Title: Xenopus tropicalis farsb (Phenylalanine--tRNA ligase beta subunit)

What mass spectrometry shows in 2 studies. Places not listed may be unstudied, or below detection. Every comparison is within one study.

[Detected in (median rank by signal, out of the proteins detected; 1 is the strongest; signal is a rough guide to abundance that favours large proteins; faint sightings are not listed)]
toe tip with claw: no. 330 of 2100 (1 study)
back skin: no. 540 of 2100 (1 study)
toe tip: no. 640 of 2300 (1 study)
embryo: no. 600 of 1900 (1 study)

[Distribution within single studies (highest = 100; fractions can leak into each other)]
toe tip with claw 100, back skin 44, toe tip 32

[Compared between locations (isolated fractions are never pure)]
clawed inner toe tips vs back skin, in Xenopus tropicalis: 1.7× higher (n=3)